**Probable acyl-CoA dehydrogenase FadE22 (fadE22) in Mycobacterium tuberculosis [I6X654]**

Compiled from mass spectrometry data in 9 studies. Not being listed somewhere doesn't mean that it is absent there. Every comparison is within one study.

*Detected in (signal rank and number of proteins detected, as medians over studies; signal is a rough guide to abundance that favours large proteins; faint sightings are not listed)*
• cultured cells  #1100 of 2500 (7 studies, 250 to 1400)

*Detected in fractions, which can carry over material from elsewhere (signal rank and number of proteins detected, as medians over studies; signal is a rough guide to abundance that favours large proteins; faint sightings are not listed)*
• cultured cells, culture medium  #140 of 780 (1 study)

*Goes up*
• Mycobacterium tuberculosis H37Rv cultures in Sauton's medium; zinc-limited vs zinc-replete medium: quantified only in Zn limited (n=3)